Proteins co-purifying with GFP-tagged TRIB3 lacking its C-terminal tail in human HEK293T cells (rows 1–408 of 817)

TRIB3 is a Tribbles pseudokinase whose C-terminal tail carries a motif that binds the E3 ubiquitin ligase COP1, while its N-terminal region is disordered. A GFP-fused TRIB3 missing the C-terminal tail was transiently expressed in HEK293T cells and pulled down with anti-GFP nanobody beads. Bound proteins were compared with pull-downs from cells expressing GFP alone.

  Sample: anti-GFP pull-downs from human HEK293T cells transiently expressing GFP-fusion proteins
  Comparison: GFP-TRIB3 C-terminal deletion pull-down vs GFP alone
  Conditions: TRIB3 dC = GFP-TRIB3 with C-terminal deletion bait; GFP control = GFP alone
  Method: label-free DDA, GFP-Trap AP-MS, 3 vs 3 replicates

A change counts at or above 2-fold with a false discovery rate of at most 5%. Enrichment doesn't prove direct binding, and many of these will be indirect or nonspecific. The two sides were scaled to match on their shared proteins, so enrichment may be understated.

Of 2710 proteins tested, 817 were enriched.

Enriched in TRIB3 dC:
gene	description	fold_change	consistent_replicates	q
TRIB3	Tribbles homolog 3	45000×	3/3	1e-05
TIMM8A	Mitochondrial import inner membrane translocase subunit Tim8 A	1400×	3/3	0.0001
TIMM13	Mitochondrial import inner membrane translocase subunit Tim13	1200×	3/3	2e-07
WDR5	WD repeat-containing protein 5	210×	3/3	2e-06
UBR4	E3 ubiquitin-protein ligase UBR4	200×	3/3	6e-05
MDN1	Midasin	160×	3/3	5e-06
PASK	PAS domain-containing serine/threonine-protein kinase	110×	3/3	5e-07
MGA	MAX gene-associated protein	110×	3/3	0.0002
UBR5	E3 ubiquitin-protein ligase UBR5	110×	3/3	1e-07
KIAA0232	Uncharacterized protein KIAA0232	100×	3/3	0.0006
MKNK2	MAP kinase-interacting serine/threonine-protein kinase 2	92×	3/3	1e-06
PSMC1	26S proteasome regulatory subunit 4	90×	3/3	2e-05
RBBP8	DNA endonuclease RBBP8	88×	3/3	8e-06
OBI1	ORC ubiquitin ligase 1	82×	3/3	8e-06
ZBTB10	Zinc finger and BTB domain-containing protein 10	78×	3/3	9e-07
GEN1	Flap endonuclease GEN homolog 1	76×	3/3	5e-06
PPP6R3	Serine/threonine-protein phosphatase 6 regulatory subunit 3	73×	3/3	3e-06
ENTR1	Endosome-associated-trafficking regulator 1	67×	3/3	3e-05
PARN	Poly(A)-specific ribonuclease PARN	66×	3/3	2e-06
AKAP8L	A-kinase anchor protein 8-like	58×	3/3	0.0004
HSPD1	60 kDa heat shock protein, mitochondrial	54×	3/3	4e-07
ZNF507	Zinc finger protein 507	53×	3/3	3e-05
MLLT11	Protein AF1q	52×	3/3	1e-05
PRKD2	Serine/threonine-protein kinase D2	50×	3/3	3e-06
SUGP2	SURP and G-patch domain-containing protein 2	48×	3/3	2e-05
WDR62	WD repeat-containing protein 62	44×	3/3	3e-05
CLSPN	Claspin	43×	3/3	2e-05
TMEM263	Transmembrane protein 263	43×	3/3	0.0002
FAM193A	Protein FAM193A	40×	3/3	8e-06
MLF2	Myeloid leukemia factor 2	40×	3/3	7e-05
TUBGCP6	Gamma-tubulin complex component 6	38×	3/3	9e-06
ZNF655	Zinc finger protein 655	38×	3/3	0.0005
OTUD4	OTU domain-containing protein 4	34×	3/3	0.0002
EPS15	Epidermal growth factor receptor substrate 15	33×	3/3	0.0007
DNAJA3	DnaJ homolog subfamily A member 3, mitochondrial	33×	3/3	1e-06
EP300	Histone acetyltransferase p300	33×	3/3	3e-06
ZBTB33	Transcriptional regulator Kaiso	32×	3/3	0.0004
KNL1	Outer kinetochore KNL1 complex subunit KNL1	30×	3/3	1e-05
USP54	Ubiquitin carboxyl-terminal hydrolase 54	30×	3/3	1e-05
BACH1	Transcription regulator protein BACH1	29×	3/3	0.0003
E2F7	Transcription factor E2F7	29×	3/3	0.0006
RBBP5	Retinoblastoma-binding protein 5	29×	3/3	1e-05
SDF2L1	Stromal cell-derived factor 2-like protein 1	29×	3/3	5e-05
MTCL2	Microtubule cross-linking factor 2	28×	3/3	4e-05
BEND3	BEN domain-containing protein 3	28×	3/3	2e-05
ASH2L	Set1/Ash2 histone methyltransferase complex subunit ASH2	27×	3/3	5e-06
DDX20	Probable ATP-dependent RNA helicase DDX20	27×	3/3	0.0003
IGBP1	Immunoglobulin-binding protein 1	27×	3/3	2e-05
DNAJA2	DnaJ homolog subfamily A member 2	26×	3/3	4e-06
P4HA1	Prolyl 4-hydroxylase subunit alpha-1	26×	3/3	1e-05
BCORL1	BCL-6 corepressor-like protein 1	25×	3/3	5e-05
MAGED4	Melanoma-associated antigen D4	25×	3/3	9e-05
CCT7	T-complex protein 1 subunit eta	24×	3/3	3e-07
WDCP	WD repeat and coiled-coil-containing protein	24×	3/3	1e-05
TSC2	Tuberin	24×	3/3	0.0001
ZKSCAN1	Zinc finger protein with KRAB and SCAN domains 1	24×	3/3	0.0007
TP53	Cellular tumor antigen p53	24×	3/3	1e-07
RCN2	Reticulocalbin-2	24×	3/3	3e-05
ANKHD1	Ankyrin repeat and KH domain-containing protein 1	23×	3/3	1e-07
TCF25	Ribosome quality control complex subunit TCF25	22×	3/3	6e-06
CCT5	T-complex protein 1 subunit epsilon	22×	3/3	1e-07
ZBTB34	Zinc finger and BTB domain-containing protein 34	22×	3/3	0.0001
MATR3	Matrin-3	22×	3/3	1e-07
SETD2	Histone-lysine N-methyltransferase SETD2	21×	3/3	8e-06
CCT2	T-complex protein 1 subunit beta	21×	3/3	6e-07
CCT6A	T-complex protein 1 subunit zeta	21×	3/3	1e-07
TCP1	T-complex protein 1 subunit alpha	21×	3/3	2e-07
PRRC2B	Protein PRRC2B	20×	3/3	0.0003
ZNF281	Zinc finger protein 281	20×	3/3	3e-06
AKAP8	A-kinase anchor protein 8	20×	3/3	2e-07
PARD3	Partitioning defective 3 homolog	20×	3/3	0.0009
BCR	Breakpoint cluster region protein	20×	3/3	5e-05
CCT4	T-complex protein 1 subunit delta	20×	3/3	1e-07
PPHLN1	Periphilin 1	20×	3/3	0.0003
ZFP91	E3 ubiquitin-protein ligase ZFP91	19×	3/3	2e-05
CCT8	T-complex protein 1 subunit theta	19×	3/3	1e-07
ZNF318	Zinc finger protein 318	18×	3/3	7e-05
HAUS6	HAUS augmin-like complex subunit 6	18×	3/3	3e-05
BIRC6	Dual E2 ubiquitin-conjugating enzyme/E3 ubiquitin-protein ligase BIRC6	18×	3/3	9e-06
CCT3	T-complex protein 1 subunit gamma	17×	3/3	3e-07
HAUS5	HAUS augmin-like complex subunit 5	17×	3/3	0.0002
LZTS2	Leucine zipper putative tumor suppressor 2	17×	3/3	0.0008
CCP110	Centriolar coiled-coil protein of 110 kDa	17×	3/3	7e-06
AIFM1	Apoptosis-inducing factor 1, mitochondrial	17×	3/3	2e-06
PRR14L	Protein PRR14L	17×	3/3	0.0001
PSMD11	26S proteasome non-ATPase regulatory subunit 11	17×	3/3	0.0002
BRCA1	Breast cancer type 1 susceptibility protein	17×	3/3	0.0001
NFATC3	Nuclear factor of activated T-cells, cytoplasmic 3	17×	3/3	0.0004
SQSTM1	Sequestosome-1	16×	3/3	0.0001
FBN2	Fibrillin-2	16×	3/3	3e-05
FAM53C	Protein FAM53C	16×	3/3	0.0005
PPP6R2	Serine/threonine-protein phosphatase 6 regulatory subunit 2	16×	3/3	0.0001
ZNRD2	Protein ZNRD2	15×	3/3	8e-06
ZC3H18	Zinc finger CCCH domain-containing protein 18	15×	3/3	0.0001
POLE	DNA polymerase epsilon catalytic subunit A	15×	3/3	0.0008
POLR2C	DNA-directed RNA polymerase II subunit RPB3	15×	3/3	0.0001
CCAR2	Cell cycle and apoptosis regulator protein 2	14×	3/3	0.0005
QSER1	Glutamine and serine-rich protein 1	14×	3/3	0.0004
PPP6R1	Serine/threonine-protein phosphatase 6 regulatory subunit 1	14×	3/3	0.0001
MAP7D1	MAP7 domain-containing protein 1	14×	3/3	0.0005
MAGED1	Melanoma-associated antigen D1	14×	3/3	4e-06
RAD18	E3 ubiquitin-protein ligase RAD18	13×	3/3	0.0005
PHLDB3	Pleckstrin homology-like domain family B member 3	13×	3/3	0.0007
LTBP4	Latent-transforming growth factor beta-binding protein 4	13×	3/3	9e-05
TIMM50	Mitochondrial import inner membrane translocase subunit TIM50	13×	3/3	8e-06
DENND4A	C-myc promoter-binding protein	13×	3/3	5e-05
HAX1	HCLS1-associated protein X-1	13×	3/3	4e-06
DNAJA1	DnaJ homolog subfamily A member 1	13×	3/3	3e-07
TUBG1/TUBG2	Tubulin gamma-1 chain	13×	3/3	2e-05
SLX4IP	Protein SLX4IP	13×	3/3	0.0006
POLR2L	DNA-directed RNA polymerases I, II, and III subunit RPABC5	12×	3/3	0.0005
CIZ1	Cip1-interacting zinc finger protein	12×	3/3	0.006
IRS4	Insulin receptor substrate 4	12×	3/3	3e-07
DICER1	Endoribonuclease Dicer	12×	3/3	4e-05
ZNF589	Zinc finger protein 589	12×	3/3	0.0009
MRPS26	Small ribosomal subunit protein mS26	12×	3/3	7e-05
TELO2	Telomere length regulation protein TEL2 homolog	12×	3/3	0.0001
LDHB	L-lactate dehydrogenase B chain	12×	3/3	0.0002
ANKRD40	Ankyrin repeat domain-containing protein 40	12×	3/3	0.0002
MRPS34	Small ribosomal subunit protein mS34	12×	3/3	0.0003
TRAFD1	TRAF-type zinc finger domain-containing protein 1	12×	3/3	9e-07
TFDP1	Transcription factor Dp-1	12×	3/3	0.01
CEP170B	Centrosomal protein of 170 kDa protein B	12×	3/3	5e-05
UIMC1	BRCA1-A complex subunit RAP80	11×	3/3	3e-05
KANSL2	KAT8 regulatory NSL complex subunit 2	11×	3/3	0.0003
GIGYF1	GRB10-interacting GYF protein 1	11×	3/3	0.0005
RNF31	E3 ubiquitin-protein ligase RNF31	11×	3/3	0.006
BCOR	BCL-6 corepressor	11×	3/3	2e-06
BBX	HMG box transcription factor BBX	11×	3/3	0.0006
BAG2	BAG family molecular chaperone regulator 2	11×	3/3	3e-05
PDCL	Phosducin-like protein	11×	3/3	0.001
PSMD2	26S proteasome non-ATPase regulatory subunit 2	11×	3/3	2e-05
DPY30	Protein dpy-30 homolog	11×	3/3	9e-07
PRDX4	Peroxiredoxin-4	11×	3/3	5e-06
STUB1	E3 ubiquitin-protein ligase CHIP	11×	3/3	3e-05
PLEKHA5	Pleckstrin homology domain-containing family A member 5	11×	3/3	8e-05
CHTF18	Chromosome transmission fidelity protein 18 homolog	10×	3/3	0.0001
MCM4	DNA replication licensing factor MCM4	10×	3/3	0.003
POLR2B	DNA-directed RNA polymerase II subunit RPB2	10×	3/3	6e-05
GANAB	Neutral alpha-glucosidase AB	10×	3/3	3e-05
SCO2	Protein SCO2 homolog, mitochondrial	10×	3/3	5e-05
HNRNPA0	Heterogeneous nuclear ribonucleoprotein A0	10×	3/3	3e-05
MASTL	Serine/threonine-protein kinase greatwall	10×	3/3	8e-06
PSMC2	26S proteasome regulatory subunit 7	9.9×	3/3	4e-05
ATP2A2	Sarcoplasmic/endoplasmic reticulum calcium ATPase 2	9.9×	3/3	0.0002
PIK3R2	Phosphatidylinositol 3-kinase regulatory subunit beta	9.7×	3/3	0.001
FAM120A	Constitutive coactivator of PPAR-gamma-like protein 1	9.6×	3/3	4e-05
KPNA2	Importin subunit alpha-1	9.6×	3/3	8e-07
PPFIBP1	Liprin-beta-1	9.4×	3/3	0.0001
MRPS33	Small ribosomal subunit protein mS33	9.3×	3/3	0.001
NDUFS1	NADH-ubiquinone oxidoreductase 75 kDa subunit, mitochondrial	9.3×	3/3	8e-05
KPNA4	Importin subunit alpha-3	9.3×	3/3	5e-05
DVL2	Segment polarity protein dishevelled homolog DVL-2	9.2×	3/3	0.02
MAP3K6	Mitogen-activated protein kinase kinase kinase 6	9.2×	3/3	2e-05
PSMD4	26S proteasome non-ATPase regulatory subunit 4	9.1×	3/3	5e-05
KSR1	Kinase suppressor of Ras 1	9×	3/3	3e-05
ZMYM3	Zinc finger MYM-type protein 3	8.9×	3/3	0.0002
RAF1	RAF proto-oncogene serine/threonine-protein kinase	8.9×	3/3	3e-05
SNTB2	Beta-2-syntrophin	8.9×	3/3	7e-05
NUP153	Nuclear pore complex protein Nup153	8.9×	3/3	2e-06
NCOR1	Nuclear receptor corepressor 1	8.8×	3/3	8e-05
RRP12	RRP12-like protein	8.8×	3/3	0.002
TUSC2	Tumor suppressor candidate 2	8.8×	3/3	0.003
ACD	Adrenocortical dysplasia protein homolog	8.7×	3/3	0.003
FIP1L1	Pre-mRNA 3'-end-processing factor FIP1	8.7×	3/3	0.0002
APBB1	Amyloid beta precursor protein binding family B member 1	8.7×	3/3	0.0001
RBM20	RNA-binding protein 20	8.6×	3/3	0.001
FBRSL1	Fibrosin-1-like protein	8.6×	3/3	0.02
DCAF11	DDB1- and CUL4-associated factor 11	8.6×	3/3	0.002
GEMIN2	Gem-associated protein 2	8.5×	3/3	0.0003
MAX	Protein max	8.5×	3/3	3e-05
TPP1	Tripeptidyl-peptidase 1	8.5×	3/3	8e-05
RPL19	Large ribosomal subunit protein eL19	8.4×	3/3	5e-06
CEP97	Centrosomal protein of 97 kDa	8.3×	3/3	9e-06
MYBL2	Myb-related protein B	8.3×	3/3	0.002
H3C1/H3-4	Histone H3.1	8.2×	3/3	0.05
NUP50	Nuclear pore complex protein Nup50	8.1×	3/3	7e-06
SNRNP200	U5 small nuclear ribonucleoprotein 200 kDa helicase	8.1×	3/3	4e-05
TNRC6A	Trinucleotide repeat-containing gene 6A protein	8.1×	3/3	0.0001
STON1	Stonin-1	8.1×	3/3	0.003
AKAP1	A-kinase anchor protein 1, mitochondrial	8×	3/3	0.0004
PRKAR1A	cAMP-dependent protein kinase type I-alpha regulatory subunit	8×	3/3	2e-05
TRIM28	Transcription intermediary factor 1-beta	8×	3/3	4e-07
ZNF24	Zinc finger protein 24	8×	3/3	1e-06
SSR4	Translocon-associated protein subunit delta	7.9×	3/3	0.0004
PNMA2	Paraneoplastic antigen Ma2	7.9×	3/3	0.0008
NT5DC2	5'-nucleotidase domain-containing protein 2	7.8×	3/3	0.0004
ERF	ETS domain-containing transcription factor ERF	7.8×	3/3	9e-05
TRA2A	Transformer-2 protein homolog alpha	7.8×	3/3	0.0007
WAPL	Wings apart-like protein homolog	7.8×	3/3	4e-07
AMBRA1	Activating molecule in BECN1-regulated autophagy protein 1	7.7×	3/3	0.0003
WASF2	Actin-binding protein WASF2	7.7×	3/3	8e-06
MRPS16	Small ribosomal subunit protein bS16m	7.7×	3/3	0.002
FAM193B	Protein FAM193B	7.7×	3/3	0.005
CUSTOS	Protein CUSTOS	7.6×	3/3	8e-05
NAB1	NGFI-A-binding protein 1	7.6×	3/3	0.0001
EIF3C/EIF3CL	Eukaryotic translation initiation factor 3 subunit C	7.5×	3/3	0.003
PATL1	Protein PAT1 homolog 1	7.5×	3/3	0.005
PSMA6	Proteasome subunit alpha type-6	7.5×	3/3	0.0005
LRCH3	DISP complex protein LRCH3	7.5×	3/3	2e-05
TUBB4A	Tubulin beta-4A chain	7.4×	3/3	8e-07
MRPS17	Small ribosomal subunit protein uS17m	7.4×	3/3	0.0006
PHF8	Histone lysine demethylase PHF8	7.3×	3/3	6e-05
SIN3A	Paired amphipathic helix protein Sin3a	7.3×	3/3	0.0004
PJA2	E3 ubiquitin-protein ligase Praja-2	7.3×	3/3	1e-05
MRPL11	Large ribosomal subunit protein uL11m	7.3×	3/3	0.006
UBAP2L	Ubiquitin-associated protein 2-like	7.2×	3/3	8e-05
HNRNPUL1	Heterogeneous nuclear ribonucleoprotein U-like protein 1	7.2×	3/3	0.02
DSG2	Desmoglein-2	7.2×	3/3	2e-05
KPNA3	Importin subunit alpha-4	7.1×	3/3	2e-05
ETV6	Transcription factor ETV6	7.1×	3/3	0.001
RAB11FIP5	Rab11 family-interacting protein 5	7.1×	3/3	0.01
TROAP	Tastin	7×	3/3	0.004
YBX3	Y-box-binding protein 3	7×	3/3	0.0001
NFATC4	Nuclear factor of activated T-cells, cytoplasmic 4	7×	3/3	0.0003
UTP14A	U3 small nucleolar RNA-associated protein 14 homolog A	6.9×	3/3	0.001
HSPA4	Heat shock 70 kDa protein 4	6.8×	3/3	4e-05
HIC2	Hypermethylated in cancer 2 protein	6.7×	3/3	7e-05
STRN	Striatin	6.7×	3/3	0.0003
DISC1	Disrupted in schizophrenia 1 protein	6.7×	3/3	0.002
TAF13	Transcription initiation factor TFIID subunit 13	6.6×	3/3	0.0005
MAP3K21	Mitogen-activated protein kinase kinase kinase 21	6.6×	3/3	0.002
OSBPL6	Oxysterol-binding protein-related protein 6	6.5×	3/3	0.006
SIK3	Serine/threonine-protein kinase SIK3	6.5×	3/3	3e-05
PIKFYVE	1-phosphatidylinositol 3-phosphate 5-kinase	6.5×	3/3	0.003
HUWE1	E3 ubiquitin-protein ligase HUWE1	6.5×	3/3	4e-07
C15orf39	Uncharacterized protein C15orf39	6.3×	3/3	0.0003
CEP170	Centrosomal protein of 170 kDa	6.3×	3/3	9e-07
SECISBP2	Selenocysteine insertion sequence-binding protein 2	6.3×	3/3	0.003
SCAPER	S phase cyclin A-associated protein in the endoplasmic reticulum	6.2×	3/3	0.001
ERCC6L	DNA excision repair protein ERCC-6-like	6.2×	3/3	0.0008
SP1	Transcription factor Sp1	6.2×	3/3	0.0006
HAUS3	HAUS augmin-like complex subunit 3	6.2×	3/3	3e-05
CHERP	Calcium homeostasis endoplasmic reticulum protein	6.2×	3/3	0.0002
MRPS25	Small ribosomal subunit protein mS25	6×	3/3	0.0003
PAF1	RNA polymerase II-associated factor 1 homolog	6×	3/3	0.0001
MRPS12	Small ribosomal subunit protein uS12m	6×	3/3	0.003
TARBP2	RISC-loading complex subunit TARBP2	6×	3/3	0.006
ZCCHC8	Zinc finger CCHC domain-containing protein 8	6×	3/3	0.002
SGTA	Small glutamine-rich tetratricopeptide repeat-containing protein alpha	6×	3/3	0.0007
SNRNP70	U1 small nuclear ribonucleoprotein 70 kDa	6×	3/3	0.001
HPS6	BLOC-2 complex member HPS6	6×	3/3	0.003
CDC42EP1	Cdc42 effector protein 1	6×	3/3	2e-05
SKA3	Spindle and kinetochore-associated protein 3	6×	3/3	4e-05
ZSWIM8	Zinc finger SWIM domain-containing protein 8	5.9×	3/3	0.0002
RPL23	Large ribosomal subunit protein uL14	5.9×	3/3	2e-05
ANKRD17	Ankyrin repeat domain-containing protein 17	5.9×	3/3	3e-05
KIF7	Kinesin-like protein KIF7	5.9×	3/3	0.01
MZT1	Mitotic-spindle organizing protein 1	5.9×	3/3	2e-05
PTPN14	Tyrosine-protein phosphatase non-receptor type 14	5.8×	3/3	0.0004
PSMC4	26S proteasome regulatory subunit 6B	5.8×	3/3	0.0001
ATAD3A	ATPase family AAA domain-containing protein 3A	5.8×	3/3	2e-05
RO60	RNA-binding protein RO60	5.8×	3/3	0.0003
FNBP4	Formin-binding protein 4	5.8×	3/3	0.004
SEC13	Protein SEC13 homolog	5.8×	3/3	9e-06
CDC5L	Cell division cycle 5-like protein	5.8×	3/3	0.004
NACC1	Nucleus accumbens-associated protein 1	5.8×	3/3	3e-06
ZKSCAN4	Zinc finger protein with KRAB and SCAN domains 4	5.8×	3/3	0.0002
LIMS1	LIM and senescent cell antigen-like-containing domain protein 1	5.8×	3/3	0.004
HNRNPUL2	Heterogeneous nuclear ribonucleoprotein U-like protein 2	5.7×	3/3	0.007
CAD	Multifunctional protein CAD	5.7×	3/3	4e-07
DDB1	DNA damage-binding protein 1	5.7×	3/3	3e-05
HAUS1	HAUS augmin-like complex subunit 1	5.7×	3/3	2e-05
USP7	Ubiquitin carboxyl-terminal hydrolase 7	5.6×	3/3	0.0002
STAU1	Double-stranded RNA-binding protein Staufen homolog 1	5.6×	3/3	4e-05
CREBBP	CREB-binding protein	5.6×	3/3	0.0007
MRPS22	Small ribosomal subunit protein mS22	5.6×	3/3	0.001
EIF3A	Eukaryotic translation initiation factor 3 subunit A	5.6×	3/3	0.0004
GNL1	Guanine nucleotide-binding protein-like 1	5.6×	3/3	0.0001
ATP1A1	Sodium/potassium-transporting ATPase subunit alpha-1	5.6×	3/3	3e-05
DIABLO	Diablo IAP-binding mitochondrial protein	5.5×	3/3	0.001
SLAIN1	SLAIN motif-containing protein 1	5.5×	3/3	0.001
RRP1B	Ribosomal RNA processing protein 1 homolog B	5.5×	3/3	0.0007
FOXP2	Forkhead box protein P2	5.5×	3/3	0.0009
ZBTB43	Zinc finger and BTB domain-containing protein 43	5.5×	3/3	0.004
LRCH2	Leucine-rich repeat and calponin homology domain-containing protein 2	5.5×	3/3	1e-05
USP9X	Ubiquitin carboxyl-terminal hydrolase 9X	5.5×	3/3	3e-05
SERAC1	Protein SERAC1	5.4×	3/3	0.009
MRPS18B	Small ribosomal subunit protein mS40	5.4×	3/3	0.002
FRMD4B	FERM domain-containing protein 4B	5.4×	3/3	0.005
R3HCC1L	Coiled-coil domain-containing protein R3HCC1L	5.4×	3/3	6e-05
SMN1	Survival motor neuron protein	5.4×	3/3	5e-05
RRP15	RRP15-like protein	5.3×	3/3	0.002
ZNF121	Zinc finger protein 121	5.3×	3/3	0.002
MRPS28	Small ribosomal subunit protein bS1m	5.3×	3/3	0.0003
HNRNPA2B1	Heterogeneous nuclear ribonucleoproteins A2/B1	5.3×	3/3	0.0008
MAP7D3	MAP7 domain-containing protein 3	5.3×	3/3	5e-05
GPN1	GPN-loop GTPase 1	5.3×	3/3	9e-05

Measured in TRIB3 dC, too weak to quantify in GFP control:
gene	description	replicates_detected
GPRASP2	G-protein coupled receptor-associated sorting protein 2	3/3
FAM199X	Protein FAM199X	3/3
EFCAB5	EF-hand calcium-binding domain-containing protein 5	3/3
ATF4	Cyclic AMP-dependent transcription factor ATF-4	3/3
KCMF1	E3 ubiquitin-protein ligase KCMF1	3/3
MAPK6	Mitogen-activated protein kinase 6	3/3
MSI1	RNA-binding protein Musashi homolog 1	3/3
ZMYM2	Zinc finger MYM-type protein 2	3/3
RAD54L2	Helicase ARIP4	3/3
CHD8	Chromodomain-helicase-DNA-binding protein 8	3/3
CPAP	Centrosomal P4.1-associated protein	3/3
WDR6	tRNA (34-2'-O)-methyltransferase regulator WDR6	3/3
AMER1	APC membrane recruitment protein 1	3/3
NBR1	Next to BRCA1 gene 1 protein	3/3
ZNF316	Zinc finger protein 316	3/3
APC	Adenomatous polyposis coli protein	3/3
AHDC1	Transcription factor Gibbin	3/3
ZNF460	Zinc finger protein 460	3/3
PRKD1/PRKD3	Serine/threonine-protein kinase D1	3/3
ANKRD28	Serine/threonine-protein phosphatase 6 regulatory ankyrin repeat subunit A	3/3
TRAPPC2L	Trafficking protein particle complex subunit 2-like protein	3/3
BORA	Protein aurora borealis	3/3
SIPA1L1	Signal-induced proliferation-associated 1-like protein 1	3/3
LTV1	Protein LTV1 homolog	3/3
IFT22	Intraflagellar transport protein 22 homolog	3/3
CDCA2	Cell division cycle-associated protein 2	3/3
ZNF746	Zinc finger protein 746	3/3
PEX19/DCAF8	Peroxisomal biogenesis factor 19	3/3
NOL9	Polynucleotide 5'-hydroxyl-kinase NOL9	3/3
CEP78	Centrosomal protein of 78 kDa	3/3
HLA-C	HLA class I histocompatibility antigen, C alpha chain	3/3
DDHD1	Phospholipase DDHD1	3/3
HELZ	Probable helicase with zinc finger domain	3/3
EFTUD2	116 kDa U5 small nuclear ribonucleoprotein component	3/3
TBK1	Serine/threonine-protein kinase TBK1	3/3
ZBTB5	Zinc finger and BTB domain-containing protein 5	3/3
RNF10	E3 ubiquitin-protein ligase RNF10	3/3
PKNOX2	Homeobox protein PKNOX2	3/3
HJURP	Holliday junction recognition protein	3/3
ETV3	ETS translocation variant 3	3/3
BAG6	Large proline-rich protein BAG6	3/3
PLEKHG1	Pleckstrin homology domain-containing family G member 1	3/3
FAM135A	Protein FAM135A	3/3
IFT27	Intraflagellar transport protein 27 homolog	3/3
SIK2	Serine/threonine-protein kinase SIK2	3/3
TTI1	TELO2-interacting protein 1 homolog	3/3
EXOSC7	Exosome complex component RRP42	3/3
SETD5	Histone-lysine N-methyltransferase SETD5	3/3
CCDC8	Coiled-coil domain-containing protein 8	3/3
ABRAXAS1	BRCA1-A complex subunit Abraxas 1	3/3
ZGRF1	5'-3' DNA helicase ZGRF1	3/3
LIN54	Protein lin-54 homolog	3/3
N4BP2	NEDD4-binding protein 2	3/3
LAS1L	Ribosomal biogenesis protein LAS1L	3/3
MEX3A	RNA-binding protein MEX3A	3/3
RUSC2	AP-4 complex accessory subunit RUSC2	3/3
BCL11A	BCL11 transcription factor A	3/3
EXOSC9	Exosome complex component RRP45	3/3
NOTCH2	Neurogenic locus notch homolog protein 2	3/3
ESF1	ESF1 homolog	3/3
ZDBF2	DBF4-type zinc finger-containing protein 2	3/3
ZNF282	Zinc finger protein 282	3/3
ZBTB1	Zinc finger and BTB domain-containing protein 1	3/3
NCOA5	Nuclear receptor coactivator 5	3/3
USP11	Ubiquitin carboxyl-terminal hydrolase 11	3/3
PEX1	Peroxisomal ATPase PEX1	3/3
UBR2	E3 ubiquitin-protein ligase UBR2	3/3
MEA1	Male-enhanced antigen 1	3/3
PLCH1	1-phosphatidylinositol 4,5-bisphosphate phosphodiesterase eta-1	3/3
MAP3K5	Mitogen-activated protein kinase kinase kinase 5	3/3
ARHGEF10	Rho guanine nucleotide exchange factor 10	3/3
FBN1	Fibrillin-1	3/3
WDTC1	WD and tetratricopeptide repeats protein 1	3/3
CCSER2	Serine-rich coiled-coil domain-containing protein 2	3/3
CCDC97	Coiled-coil domain-containing protein 97	3/3
MTR	Methionine synthase	3/3
IBTK	Inhibitor of Bruton tyrosine kinase	3/3
POM121C/POM121	Nuclear envelope pore membrane protein POM 121C	3/3
DIS3L	DIS3-like exonuclease 1	3/3
MAFG/MAFK	Transcription factor MafG	3/3
DNTTIP2	Deoxynucleotidyltransferase terminal-interacting protein 2	3/3
ARMCX5	Armadillo repeat-containing X-linked protein 5	3/3
ANKRD52	Serine/threonine-protein phosphatase 6 regulatory ankyrin repeat subunit C	3/3
SEC22B	Vesicle-trafficking protein SEC22b	3/3
FAM83H	Protein FAM83H	3/3
HAUS2	HAUS augmin-like complex subunit 2	3/3
CHD6	Chromodomain-helicase-DNA-binding protein 6	3/3
RALGAPA1	Ral GTPase-activating protein subunit alpha-1	3/3
ZNF195	Zinc finger protein 195	3/3
N4BP2L2	NEDD4-binding protein 2-like 2	3/3
BICD2	Protein bicaudal D homolog 2	3/3
SPICE1	Spindle and centriole-associated protein 1	3/3
TANK	TRAF family member-associated NF-kappa-B activator	3/3
ZNF446	Zinc finger protein 446	3/3
UBL4A	Ubiquitin-like protein 4A	3/3
PSMD12	26S proteasome non-ATPase regulatory subunit 12	3/3
KIF24	Kinesin-like protein KIF24	3/3
POP4	Ribonuclease P protein subunit p29	3/3
BCAS2	Pre-mRNA-splicing factor SPF27	3/3
IFT140	Intraflagellar transport protein 140 homolog	3/3
DCAF10	DDB1- and CUL4-associated factor 10	3/3
WDR59	GATOR2 complex protein WDR59	3/3
IFT52	Intraflagellar transport protein 52 homolog	3/3
MAPKAPK5	MAP kinase-activated protein kinase 5	3/3
MARF1	Meiosis regulator and mRNA stability factor 1	3/3
E2F4	Transcription factor E2F4	3/3
FBLN1	Fibulin-1	3/3
KDM4B	Lysine-specific demethylase 4B	3/3
RFWD3	E3 ubiquitin-protein ligase RFWD3	3/3
ALG13	UDP-N-acetylglucosamine transferase subunit ALG13	3/3
PALB2	Partner and localizer of BRCA2	3/3
SLC7A5	Large neutral amino acids transporter small subunit 1	3/3
TSPYL1	Testis-specific Y-encoded-like protein 1	3/3
MTBP	Mdm2-binding protein	3/3
FANCD2	Fanconi anemia group D2 protein	3/3
UTP15	U3 small nucleolar RNA-associated protein 15 homolog	3/3
TRA2B	Transformer-2 protein homolog beta	3/3
NOTCH1	Neurogenic locus notch homolog protein 1	3/3
DCLRE1A	DNA cross-link repair 1A protein	3/3
IFFO1	Non-homologous end joining factor IFFO1	3/3

Many transcription and chromatin regulators co-purify with the truncated bait, including WDR5, MGA, ZBTB10, ZMYM2, CHD8, RAD54L2 and E2F4. ATF4 is also found only with the bait. The mitochondrial import chaperones TIMM8A and TIMM13 are among the most enriched proteins.